Vacuolar protein sorting-associated protein 33A (H3BMM5), Homo sapiens

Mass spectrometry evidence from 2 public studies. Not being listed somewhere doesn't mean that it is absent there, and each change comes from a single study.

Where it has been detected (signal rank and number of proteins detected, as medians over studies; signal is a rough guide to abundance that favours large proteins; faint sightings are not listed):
  CHME3 cells; rank 1200 of 3800 (1 study)
  A549-ACE2 cells (Homo sapiens with Severe acute respiratory syndrome coronavirus 2); rank 2800 of 6300 (1 study)
  A549-ACE2 cells; rank 2800 of 6300 (1 study)